## Oryza sativa LOC_Os12g42550 – Methyl-CpG binding domain containing protein, expressed [H2KX66]

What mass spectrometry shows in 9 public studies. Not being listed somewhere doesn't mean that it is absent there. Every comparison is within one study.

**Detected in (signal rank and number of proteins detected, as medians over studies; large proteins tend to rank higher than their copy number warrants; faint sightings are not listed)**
- shoot (Oryza sativa with Rhizoctonia solani) — rank 350 of 4300 (1 study)
- shoot — rank 380 of 4300 (1 study)
- leaf — rank 710 of 6800 (6 studies, 180 to 3500)
- leaf (Oryza sativa with Magnaporthe oryzae) — rank 600 of 2300 (1 study)
- anther — rank 720 of 2000 (1 study)
- cultured cells — rank 760 of 1900 (1 study)
- seed — rank 1300 of 6000 (1 study)